# mce-1, Methylmalonyl-CoA Epimerase, Caenorhabditis elegans [G5EEG4]

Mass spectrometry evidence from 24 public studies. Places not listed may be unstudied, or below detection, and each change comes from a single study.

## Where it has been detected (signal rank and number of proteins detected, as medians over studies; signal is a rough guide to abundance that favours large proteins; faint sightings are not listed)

dauer larva  rank 380 of 3100 (1 study)
larva  rank 670 of 3300 (1 study)
whole worm  rank 460 of 1400 (1 study)
whole organism  rank 910 of 4100 (6 studies, 280 to 2200)
whole body  rank 1000 of 4900 (6 studies, 310 to 2700)
L4 larva  rank 630 of 1700 (1 study)
young adult  rank 1300 of 5200 (2 studies, 1000 to 1500)
whole animal  rank 1200 of 4300 (3 studies, 560 to 1200)
adult worm  rank 1000 of 2100 (1 study)
intestine  rank 1200 of 1800 (1 study)

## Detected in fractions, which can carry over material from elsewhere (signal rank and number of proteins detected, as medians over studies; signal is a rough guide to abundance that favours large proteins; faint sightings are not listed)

whole-animal lysate, soluble fraction  rank 310 of 4000 (1 study)
whole animal, insoluble fraction  rank 760 of 3900 (1 study)
whole animal, polysomes  rank 760 of 2900 (1 study)
whole-animal lysate, insoluble fraction  rank 780 of 2700 (1 study)

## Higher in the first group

single whole adult Caenorhabditis elegans worms; adult day 5 vs adult day 1: 2-fold (n=11)
whole adult C. elegans worms; day 5 vs day 1 of adulthood, wild type: 1.8-fold (n=4)
whole adult C. elegans worms; daf-2(e1370) vs wild type, both at day 15 of adulthood: 5.1-fold (n=4)
whole adult Caenorhabditis elegans worms fed E. coli HT115; adult day 12 vs adult day 2, both control RNAi: 1.5-fold (n=5)

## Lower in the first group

whole daf-2(e1370) mutant Caenorhabditis elegans larvae; L3 larvae (exiting dauer) vs dauer larvae: 2.6-fold (n=3)
insoluble protein aggregates from Caenorhabditis elegans; day 6 vs day 0, wild type: 3.7-fold (n=3)
whole adult C. elegans worms; day 15 vs day 1 of adulthood, wild type: 2.2-fold (n=4)
whole 4-day-old adult Caenorhabditis elegans EG1285 unc-47p::GFP GABAergic reporter worms; 200 µg/mL silica nanoparticles vs water mock control: 1.6-fold (n=6)

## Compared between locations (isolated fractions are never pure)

Caenorhabditis elegans; gonad vs intestine, tissue pooled from five worms: 4.9-fold lower (n=4)
Caenorhabditis elegans; gonad vs intestine: 4.1-fold lower (n=3)